Proteins in the high-speed supernatant of cross-linked lysate from unstressed Saccharomyces cerevisiae expressing Myc-tagged Tpk3 (rows 1–225 of 1801)

Cross-linked lysate from unstressed yeast expressing Myc-tagged Tpk3, a PKA catalytic subunit, was centrifuged at high speed. The supernatant keeps soluble proteins and small complexes, while large assemblies sediment into the pellet.

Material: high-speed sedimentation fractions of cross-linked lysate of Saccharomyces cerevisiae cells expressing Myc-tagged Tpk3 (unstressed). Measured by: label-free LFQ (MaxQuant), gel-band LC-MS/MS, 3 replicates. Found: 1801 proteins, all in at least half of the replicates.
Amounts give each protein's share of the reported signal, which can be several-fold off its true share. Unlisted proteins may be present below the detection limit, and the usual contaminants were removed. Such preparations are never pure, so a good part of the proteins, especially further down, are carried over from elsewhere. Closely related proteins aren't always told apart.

| Rank | Symbol | Description | Abundance (%) | Annotated in |
| --- | --- | --- | --- | --- |
| 1 | TEF1 | Elongation factor 1-alpha | 3.8 | cytoplasm and cytoskeleton |
| 2 | TDH3 | Glyceraldehyde-3-phosphate dehydrogenase 3 | 3.1 | cytoplasm and mitochondrion |
| 3 | PDC1 | Pyruvate decarboxylase isozyme 1 | 2.7 | cytoplasm and nucleus |
| 4 | ENO2 | Enolase 2 | 1.7 | cytoplasm |
| 5 | ADH1 | Alcohol dehydrogenase 1 | 1.5 | cytoplasm |
| 6 | CDC19 | Pyruvate kinase 1 | 1.5 |  |
| 7 | FBA1 | Fructose-bisphosphate aldolase | 1.3 |  |
| 8 | PGK1 | Phosphoglycerate kinase | 1.2 | cytoplasm and mitochondrion |
| 9 | RPS1B | Small ribosomal subunit protein eS1B | 1.1 | cytoplasm |
| 10 | ACC1 | Acetyl-CoA carboxylase | 1 | cytoplasm and endoplasmic reticulum |
| 11 | YEF3 | Elongation factor 3A | 0.99 | cytoplasm and cytosol |
| 12 | EFT1 | Elongation factor 2 | 0.92 | cytoplasm |
| 13 | RPL4A | Large ribosomal subunit protein uL4A | 0.9 | cytoplasm and nucleus |
| 14 | RPS6B/RPS6A | Small ribosomal subunit protein eS6B | 0.89 | cytoplasm and nucleus |
| 15 | RPL10 | Large ribosomal subunit protein uL16 | 0.88 | cytoplasm |
| 16 | ADE6 | Phosphoribosylformylglycinamidine synthase | 0.83 | cytoplasm |
| 17 | RPS3 | Small ribosomal subunit protein uS3 | 0.8 | cytoplasm |
| 18 | RPS4B/RPS4A | Small ribosomal subunit protein eS4B | 0.75 | cytoplasm |
| 19 | RPL3 | Large ribosomal subunit protein uL3 | 0.72 | cytoplasm |
| 20 | RPL13B | Large ribosomal subunit protein eL13B | 0.71 | cytoplasm |
| 21 | RPS15 | Small ribosomal subunit protein uS19 | 0.69 | cytoplasm |
| 22 | RPL18B/RPL18A | Large ribosomal subunit protein eL18B | 0.69 | cytoplasm |
| 23 | ACT1 | Actin | 0.69 | cytoplasm and cytoskeleton |
| 24 | GPM1 | Phosphoglycerate mutase 1 | 0.64 | cytoplasm and mitochondrion |
| 25 | RPS11B/RPS11A | Small ribosomal subunit protein uS17B | 0.63 | cytoplasm |
| 26 | RPL16B | Large ribosomal subunit protein uL13B | 0.63 | cytoplasm |
| 27 | SSB1 | Ribosome-associated molecular chaperone SSB1 | 0.63 | cytoplasm |
| 28 | RPL19B/RPL19A | Large ribosomal subunit protein eL19 | 0.6 | cytoplasm |
| 29 | HSC82 | ATP-dependent molecular chaperone HSC82 | 0.59 | cytoplasm and mitochondrion |
| 30 | TIF1 | ATP-dependent RNA helicase eIF4A | 0.59 | cytoplasm |
| 31 | TPI1 | Triosephosphate isomerase | 0.58 |  |
| 32 | RPL5 | Large ribosomal subunit protein uL18 | 0.57 | cytoplasm and nucleus |
| 33 | RPL20B/RPL20A | Large ribosomal subunit protein eL20B | 0.57 | cytoplasm |
| 34 | RPL2B/RPL2A | Large ribosomal subunit protein uL2B | 0.57 | cytoplasm |
| 35 | SSA2 | Heat shock protein SSA2 | 0.57 | cytoplasm and secreted |
| 36 | ASC1 | Small ribosomal subunit protein RACK1 | 0.56 | cytoplasm |
| 37 | RPS18B/RPS18A | Small ribosomal subunit protein uS13B | 0.55 | cytoplasm |
| 38 | RPS0B | Small ribosomal subunit protein uS2B | 0.55 | cytoplasm |
| 39 | RPS8B/RPS8A | Small ribosomal subunit protein eS8B | 0.55 | cytoplasm |
| 40 | RPL8B | Large ribosomal subunit protein eL8B | 0.54 | cytoplasm |
| 41 | SSA4 | Heat shock protein SSA4 | 0.54 | cytoplasm |
| 42 | RPL16A | Large ribosomal subunit protein uL13A | 0.54 | cytoplasm |
| 43 | RPL9A | Large ribosomal subunit protein uL6A | 0.53 | cytoplasm |
| 44 | RPS16B/RPS16A | Small ribosomal subunit protein uS9B | 0.48 | cytoplasm |
| 45 | RPL1B/RPL1A | Large ribosomal subunit protein uL1B | 0.47 | cytoplasm |
| 46 | RPL11B/RPL11A | Large ribosomal subunit protein uL5B | 0.46 | cytoplasm and nucleus |
| 47 | RPL21A | Large ribosomal subunit protein eL21A | 0.46 | cytoplasm |
| 48 | RPL25 | Large ribosomal subunit protein uL23 | 0.46 | cytoplasm |
| 49 | SAH1 | Adenosylhomocysteinase | 0.46 |  |
| 50 | RPL26B | Large ribosomal subunit protein uL24B | 0.46 | cytoplasm |
| 51 | RPL6B | Large ribosomal subunit protein eL6B | 0.45 | cytoplasm |
| 52 | RPL34A/RPL34B | Large ribosomal subunit protein eL34A | 0.44 | cytoplasm |
| 53 | RPS2 | Small ribosomal subunit protein uS5 | 0.44 | cytoplasm and nucleus |
| 54 | TDH2 | Glyceraldehyde-3-phosphate dehydrogenase 2 | 0.44 | cytoplasm |
| 55 | RPL7A | Large ribosomal subunit protein uL30A | 0.44 | cytoplasm |
| 56 | RPS7A | Small ribosomal subunit protein eS7A | 0.43 | cytoplasm and nucleus |
| 57 | RPS26A | Small ribosomal subunit protein eS26A | 0.43 | cytoplasm |
| 58 | RPS9B | Small ribosomal subunit protein uS4B | 0.43 | cytoplasm and nucleus |
| 59 | RPL32 | Large ribosomal subunit protein eL32 | 0.43 | cytoplasm |
| 60 | RPS5 | Small ribosomal subunit protein uS7 | 0.43 | cytoplasm |
| 61 | RPL15A | Large ribosomal subunit protein eL15A | 0.43 | cytoplasm |
| 62 | RPL17A | Large ribosomal subunit protein uL22A | 0.42 | cytoplasm |
| 63 | GLT1 | Glutamate synthase [NADH] | 0.42 |  |
| 64 | RPS14A | Small ribosomal subunit protein uS11A | 0.41 | cytoplasm and nucleus |
| 65 | ALD6 | Magnesium-activated aldehyde dehydrogenase, cytosolic | 0.41 | cytoplasm |
| 66 | RPS25A/RPS25B | Small ribosomal subunit protein eS25A | 0.41 | cytoplasm |
| 67 | RPS20 | Small ribosomal subunit protein uS10 | 0.41 | cytoplasm |
| 68 | RPS24B/RPS24A | Small ribosomal subunit protein eS24B | 0.4 | cytoplasm |
| 69 | RPS22B/RPS22A | Small ribosomal subunit protein uS8B | 0.39 | cytoplasm |
| 70 | RPS13 | Small ribosomal subunit protein uS15 | 0.39 | cytoplasm |
| 71 | RPL27A/RPL27B | Large ribosomal subunit protein eL27A | 0.39 | cytoplasm |
| 72 | MET6 | 5-methyltetrahydropteroyltriglutamate--homocysteine methyltransferase | 0.37 |  |
| 73 | FAS1 | Fatty acid synthase subunit beta | 0.37 |  |
| 74 | RPS17B/RPS17A | Small ribosomal subunit protein eS17B | 0.37 | cytoplasm |
| 75 | RPS27B/RPS27A | Small ribosomal subunit protein eS27B | 0.36 | cytoplasm |
| 76 | RPP0 | Large ribosomal subunit protein uL10 | 0.36 | cytoplasm |
| 77 | FDC1 | Ferulic acid decarboxylase 1 | 0.35 | cytoplasm |
| 78 | RPL30 | Large ribosomal subunit protein eL30 | 0.34 | cytoplasm |
| 79 | RPL14B/RPL14A | Large ribosomal subunit protein eL14B | 0.34 | cytoplasm |
| 80 | PSA1 | Mannose-1-phosphate guanyltransferase | 0.33 | cytoplasm |
| 81 | SSE1 | Heat shock protein homolog SSE1 | 0.33 | cytoplasm |
| 82 | RPS23B/RPS23A | Small ribosomal subunit protein uS12B | 0.32 | cytoplasm |
| 83 | PMA1/PMA2 | Plasma membrane ATPase 1 | 0.3 | cell membrane |
| 84 | RPL24B | Large ribosomal subunit protein eL24B | 0.29 | cytoplasm |
| 85 | TSL1 | Trehalose synthase complex regulatory subunit TSL1 | 0.29 | cytoplasm |
| 86 | TKL1 | Transketolase 1 | 0.28 |  |
| 87 | PGI1 | Glucose-6-phosphate isomerase | 0.28 | cytoplasm and cytosol |
| 88 | TEF4 | Elongation factor 1-gamma 2 | 0.27 | cytoplasm |
| 89 | GPP1 | Glycerol-1-phosphate phosphohydrolase 1 | 0.27 | cytoplasm and nucleus |
| 90 | RPS31/UBI4 | Ubiquitin-ribosomal protein eS31 fusion protein | 0.27 | cytoplasm and nucleus |
| 91 | SSC1 | Import motor subunit, mitochondrial | 0.26 | mitochondrion |
| 92 | RPL31A | Large ribosomal subunit protein eL31A | 0.26 | cytoplasm |
| 93 | ARA1 | D-arabinose dehydrogenase [NAD(P)+] heavy chain | 0.25 | cytoplasm |
| 94 | RPL12B/RPL12A | Large ribosomal subunit protein uL11B | 0.24 | cytoplasm |
| 95 | SAM2 | S-adenosylmethionine synthase 2 | 0.24 |  |
| 96 | RPL23B/RPL23A | Large ribosomal subunit protein uL14B | 0.23 | cytoplasm |
| 97 | GSP1 | GTP-binding nuclear protein GSP1/CNR1 | 0.22 | nucleus |
| 98 | RPL35B/RPL35A | Large ribosomal subunit protein uL29B | 0.22 | cytoplasm |
| 99 | FAS2 | Fatty acid synthase subunit alpha | 0.22 |  |
| 100 | RPL33A | Large ribosomal subunit protein eL33A | 0.22 | cytoplasm |
| 101 | GND1 | 6-phosphogluconate dehydrogenase, decarboxylating 1 | 0.22 | cytoplasm |
| 102 | ARG1 | Argininosuccinate synthase | 0.22 | cytoplasm |
| 103 | RPL6A | Large ribosomal subunit protein eL6A | 0.22 | cytoplasm |
| 104 | RPS1A | Small ribosomal subunit protein eS1A | 0.21 | cytoplasm |
| 105 | ILV5 | Ketol-acid reductoisomerase, mitochondrial | 0.21 | mitochondrion |
| 106 | YHB1 | Flavohemoprotein | 0.21 | cytoplasm |
| 107 | THS1 | Threonine--tRNA ligase, cytoplasmic | 0.2 | cytoplasm |
| 108 | ATP2 | ATP synthase subunit beta, mitochondrial | 0.2 | mitochondrion |
| 109 | ARO8 | Aromatic/aminoadipate aminotransferase 1 | 0.2 | cytoplasm |
| 110 | RPS12 | Small ribosomal subunit protein eS12 | 0.2 | cytoplasm |
| 111 | RPL28 | Large ribosomal subunit protein uL15 | 0.2 | cytoplasm |
| 112 | RPS28A | Small ribosomal subunit protein eS28A | 0.2 | cytoplasm |
| 113 | AHP1 | Peroxiredoxin AHP1 | 0.2 | cytoplasm |
| 114 | ENO1 | Enolase 1 | 0.19 | cytoplasm |
| 115 | TOR1 | Serine/threonine-protein kinase TOR1 | 0.19 | cell membrane and vacuole |
| 116 | HYP2 | Eukaryotic translation initiation factor 5A-1 | 0.19 | cytoplasm |
| 117 | SSA1 | Heat shock protein SSA1 | 0.19 | cytoplasm and secreted |
| 118 | GDH1 | NADP-specific glutamate dehydrogenase 1 | 0.18 |  |
| 119 | RPL36B | Large ribosomal subunit protein eL36B | 0.18 | cytoplasm |
| 120 | ACS2 | Acetyl-coenzyme A synthetase 2 | 0.18 | cytoplasm and nucleus |
| 121 | ISW1 | ISWI chromatin-remodeling complex ATPase ISW1 | 0.18 | nucleus |
| 122 | REG1 | Resistance to glucose repression protein 1 | 0.17 | nucleus |
| 123 | RPS7B | Small ribosomal subunit protein eS7B | 0.17 | cytoplasm and nucleus |
| 124 | PFK2 | ATP-dependent 6-phosphofructokinase subunit beta | 0.17 | cytoplasm and mitochondrion |
| 125 | ATP1 | ATP synthase subunit alpha, mitochondrial | 0.17 | mitochondrion |
| 126 | PAB1 | Polyadenylate-binding protein, cytoplasmic and nuclear | 0.16 | cytoplasm and nucleus |
| 127 | ERG13 | Hydroxymethylglutaryl-CoA synthase | 0.16 |  |
| 128 | STM1 | Suppressor protein STM1 | 0.16 | cytoplasm and nucleus |
| 129 | PRO3 | Pyrroline-5-carboxylate reductase | 0.16 |  |
| 130 | HOM2 | Aspartate-semialdehyde dehydrogenase | 0.15 | cytoplasm and cytosol |
| 131 | PFK1 | ATP-dependent 6-phosphofructokinase subunit alpha | 0.15 | cytoplasm and mitochondrion |
| 132 | SPC110 | Spindle pole body component 110 | 0.15 | nucleus and cytoplasm |
| 133 | RPL39 | Large ribosomal subunit protein eL39 | 0.15 | cytoplasm |
| 134 | VMA2 | V-type proton ATPase subunit B | 0.15 | vacuole |
| 135 | ACO1 | Aconitate hydratase, mitochondrial | 0.15 | mitochondrion and cytoplasm |
| 136 | IDP1 | Isocitrate dehydrogenase [NADP], mitochondrial | 0.14 | mitochondrion |
| 137 | CYS4 | Cystathionine beta-synthase | 0.14 |  |
| 138 | ILS1 | Isoleucine--tRNA ligase, cytoplasmic | 0.14 | cytoplasm |
| 139 | SAM1 | S-adenosylmethionine synthase 1 | 0.14 |  |
| 140 | PET9 | ADP,ATP carrier protein 2 | 0.14 | mitochondrion |
| 141 | HHF1 | Histone H4 | 0.14 | nucleus and chromosome |
| 142 | HXK2 | Hexokinase-2 | 0.13 |  |
| 143 | BMH1 | Protein BMH1 | 0.13 |  |
| 144 | GUS1 | Glutamate--tRNA ligase, cytoplasmic | 0.13 | cytoplasm and mitochondrion |
| 145 | RPS10A/RPS10B | Small ribosomal subunit protein eS10A | 0.13 | cytoplasm |
| 146 | RPL17B | Large ribosomal subunit protein uL22B | 0.13 | cytoplasm |
| 147 | GUA1 | GMP synthase [glutamine-hydrolyzing] | 0.13 | cytoplasm and cytosol |
| 148 | SHM2 | Serine hydroxymethyltransferase, cytosolic | 0.13 | cytoplasm |
| 149 | YHR020W | Putative proline--tRNA ligase YHR020W | 0.13 |  |
| 150 | RPS19B/RPS19A | Small ribosomal subunit protein eS19B | 0.13 | cytoplasm |
| 151 | GRS1 | Glycine--tRNA ligase 1, mitochondrial | 0.12 | cytoplasm and mitochondrion |
| 152 | HHT1 | Histone H3 | 0.12 | nucleus and chromosome |
| 153 | URA2 | Multifunctional protein URA2 | 0.12 | cytoplasm |
| 154 | HSP60 | Heat shock protein 60, mitochondrial | 0.12 | mitochondrion |
| 155 | SEC53 | Phosphomannomutase | 0.12 | cytoplasm |
| 156 | RPL43B/RPL43A | Large ribosomal subunit protein eL43B | 0.12 | cytoplasm |
| 157 | KRS1 | Lysine--tRNA ligase, cytoplasmic | 0.12 | cytoplasm |
| 158 | DPS1 | Aspartate--tRNA ligase, cytoplasmic | 0.12 | cytoplasm |
| 159 | RPL38 | Large ribosomal subunit protein eL38 | 0.12 | cytoplasm |
| 160 | OLA1 | Obg-like ATPase 1 | 0.12 | cytoplasm |
| 161 | VAS1 | Valine--tRNA ligase, mitochondrial | 0.12 | cytoplasm and mitochondrion |
| 162 | TSA1 | Peroxiredoxin TSA1 | 0.12 | cytoplasm |
| 163 | ASN2 | Asparagine synthetase [glutamine-hydrolyzing] 2 | 0.12 |  |
| 164 | VMA1 | V-type proton ATPase catalytic subunit A | 0.12 | vacuole |
| 165 | GCD14 | tRNA (adenine(58)-N(1))-methyltransferase catalytic subunit TRM61 | 0.12 | nucleus |
| 166 | TY1B-PR1 | Transposon Ty1-PR1 Gag-Pol polyprotein | 0.12 | cytoplasm and nucleus |
| 167 | IPP1 | Inorganic pyrophosphatase | 0.12 | cytoplasm |
| 168 | ZUO1 | Zuotin | 0.11 | cytoplasm |
| 169 | SES1 | Serine--tRNA ligase, cytoplasmic | 0.11 | cytoplasm and cytosol |
| 170 | IMD3 | Inosine-5'-monophosphate dehydrogenase 3 | 0.11 | cytoplasm |
| 171 | EFB1 | Elongation factor 1-beta | 0.11 |  |
| 172 | VPH1 | V-type proton ATPase subunit a, vacuolar isoform | 0.11 | vacuole |
| 173 | ADO1 | Adenosine kinase | 0.11 |  |
| 174 | TAL1 | Transaldolase | 0.11 |  |
| 175 | ADH3 | Alcohol dehydrogenase 3, mitochondrial | 0.11 | mitochondrion |
| 176 | PHO88 | SRP-independent targeting protein 3 | 0.1 | endoplasmic reticulum and mitochondrion |
| 177 | ACO2 | Homocitrate dehydratase, mitochondrial | 0.1 | mitochondrion |
| 178 | DED81 | Asparagine--tRNA ligase, cytoplasmic | 0.1 | cytoplasm and cytosol |
| 179 | CCT3 | T-complex protein 1 subunit gamma | 0.1 | cytoplasm |
| 180 | RPN9 | 26S proteasome regulatory subunit RPN9 | 0.1 |  |
| 181 | UGP1 | UTP--glucose-1-phosphate uridylyltransferase | 0.1 |  |
| 182 | POR1 | Non-selective voltage-gated ion channel 1 | 0.099 | mitochondrion |
| 183 | TKL2 | Transketolase 2 | 0.099 |  |
| 184 | HOM6 | Homoserine dehydrogenase | 0.098 |  |
| 185 | CYS3 | Cystathionine gamma-lyase | 0.098 | cytoplasm |
| 186 | FAA1 | Long-chain-fatty-acid--CoA ligase 1 | 0.098 | lipid droplet and cell membrane |
| 187 | PRI1 | DNA primase small subunit | 0.098 |  |
| 188 | TRZ1 | Ribonuclease Z | 0.097 | cytoplasm and nucleus |
| 189 | DED1 | ATP-dependent RNA helicase DED1 | 0.096 | cytoplasm |
| 190 | DIS3 | Exosome complex exonuclease DIS3 | 0.096 | cytoplasm and mitochondrion |
| 191 | ERG20 | Farnesyl pyrophosphate synthase | 0.095 |  |
| 192 | ERG10 | Acetyl-CoA acetyltransferase | 0.094 | cytoplasm and cytosol |
| 193 | SUB2 | ATP-dependent RNA helicase SUB2 | 0.094 | nucleus |
| 194 | RPL4B | Large ribosomal subunit protein uL4B | 0.093 | cytoplasm and nucleus |
| 195 | RPG1 | Eukaryotic translation initiation factor 3 subunit A | 0.093 | cytoplasm |
| 196 | FUR1 | Uracil phosphoribosyltransferase | 0.093 |  |
| 197 | BAT1 | Branched-chain-amino-acid aminotransferase, mitochondrial | 0.093 | mitochondrion |
| 198 | ARF1 | ADP-ribosylation factor 1 | 0.092 | Golgi |
| 199 | CDC60 | Leucine--tRNA ligase, cytoplasmic | 0.092 | cytoplasm |
| 200 | CPA2 | Carbamoyl phosphate synthase arginine-specific large chain | 0.092 | cytoplasm |
| 201 | ALA1 | Alanine--tRNA ligase, mitochondrial | 0.092 | cytoplasm and mitochondrion |
| 202 | ARC1 | tRNA-aminoacylation cofactor ARC1 | 0.091 | cytoplasm |
| 203 | KAR2 | Endoplasmic reticulum chaperone BiP | 0.091 | endoplasmic reticulum |
| 204 | IMD4 | Inosine-5'-monophosphate dehydrogenase 4 | 0.09 | cytoplasm |
| 205 | SSZ1 | Ribosome-associated complex subunit SSZ1 | 0.089 | cytoplasm |
| 206 | FKS1 | 1,3-beta-glucan synthase component FKS1 | 0.089 | mitochondrion and cell membrane |
| 207 | HTA2/HTA1 | Histone H2A.2 | 0.088 | nucleus and chromosome |
| 208 | LEU1 | 3-isopropylmalate dehydratase | 0.088 |  |
| 209 | ADE3 | C-1-tetrahydrofolate synthase, cytoplasmic | 0.087 | cytoplasm and nucleus |
| 210 | LEU4 | 2-isopropylmalate synthase | 0.087 | cytoplasm and mitochondrion |
| 211 | GCD11 | Eukaryotic translation initiation factor 2 subunit gamma | 0.086 | cytoplasm and cytosol |
| 212 | MET17 | Homocysteine/cysteine synthase | 0.086 | cytoplasm |
| 213 | CDS1 | Phosphatidate cytidylyltransferase | 0.085 | endoplasmic reticulum and cytoplasmic vesicle |
| 214 | GPD1 | Glycerol-3-phosphate dehydrogenase [NAD(+)] 1 | 0.085 | cytoplasm and peroxisome |
| 215 | RPS21B | Small ribosomal subunit protein eS21B | 0.084 | cytoplasm |
| 216 | KAP123 | Importin subunit beta-4 | 0.084 | cytoplasm and nucleus |
| 217 | TMA19 | Translationally-controlled tumor protein homolog | 0.084 | cytoplasm and cytoskeleton |
| 218 | RTN1 | Reticulon-like protein 1 | 0.082 | endoplasmic reticulum |
| 219 | GLN1 | Glutamine synthetase | 0.081 | cytoplasm |
| 220 | NIP1 | Eukaryotic translation initiation factor 3 subunit C | 0.081 | cytoplasm |
| 221 | YDJ1 | Mitochondrial protein import protein MAS5 | 0.081 | cytoplasm and perinuclear region |
| 222 | RPL42B/RPL42A | Large ribosomal subunit protein eL42B | 0.081 | cytoplasm |
| 223 | ERG6 | Sterol 24-C-methyltransferase ERG6 | 0.08 | microsome and mitochondrion |
| 224 | HTB1/HTB2 | Histone H2B.1 | 0.08 | nucleus and chromosome |
| 225 | CPR1 | Peptidyl-prolyl cis-trans isomerase | 0.08 | cytoplasm and nucleus |

The soluble fraction closely resembles the whole-cell lysate. It is led by elongation factors, glycolytic enzymes and ribosomal proteins.